## bioB – Biotin synthase in Pseudomonas putida

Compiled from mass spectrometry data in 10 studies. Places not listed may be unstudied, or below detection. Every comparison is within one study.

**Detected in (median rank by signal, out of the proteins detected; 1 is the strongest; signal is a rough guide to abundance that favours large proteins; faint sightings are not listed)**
- cultured cells | rank 620 of 2000 (9 studies, middle half 520 to 760)

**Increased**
- p-coumarate added to D-alanine and L-malate vs D-alanine and L-malate alone, in engineered Pseudomonas putida KT2440 strain grown in M9 minimal medium: 7.3-fold (n=3)
- isoprenol vs no isoprenol, in Pseudomonas putida KT2440 strain HGL0496 cultured in M9 glucose medium: 1.9-fold (n=3)
- isoprenol vs no isoprenol, in Pseudomonas putida KT2440 strain HGL0500 cultured in M9 glucose medium: 3.3-fold (n=3)
- isoprenol vs no isoprenol, in Pseudomonas putida KT2440 strain HGL0638 cultured in M9 glucose medium: 2.8-fold (n=3)
- isoprenol vs no isoprenol, in Pseudomonas putida KT2440 strain HGL0640 cultured in M9 glucose medium: 2.1-fold (n=3)
- 50 uM PQQ vs DMSO, start-phase culture, in Pseudomonas putida KT2440 cells: 1.7-fold (n=4)

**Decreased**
- fleQ deletion vs parent strain, in engineered Pseudomonas putida KT2440 strain 2162 cells: quantified only in parent 2162 (n=4)
- L-malate added to D-alanine vs D-alanine alone, in engineered Pseudomonas putida KT2440 strain grown in M9 minimal medium: 1.6-fold (n=3)
- acetate vs glucose as carbon source, in Pseudomonas putida KT2440 wild-type strain cultures: 2.1-fold (n=3)
- evolved strain LSM1 vs parental strain JE3692, both in glucose minimal medium, in cells of engineered Pseudomonas putida KT2440 strains: 4.7-fold (n=4)
- 24 h vs 8 h in deepwell plates, in Pseudomonas putida KT2440 engineered strain 2595: quantified only in deepwell 8 h (n=3)
- 48 h vs 8 h in deepwell plates, in Pseudomonas putida KT2440 engineered strain 2595: quantified only in deepwell 8 h (n=3)
- 24 h vs 8 h in tubes, in Pseudomonas putida KT2440 engineered strain 2595: 11-fold (n=3)
- 48 h vs 8 h in tubes, in Pseudomonas putida KT2440 engineered strain 2595: quantified only in tube 8 h (n=3)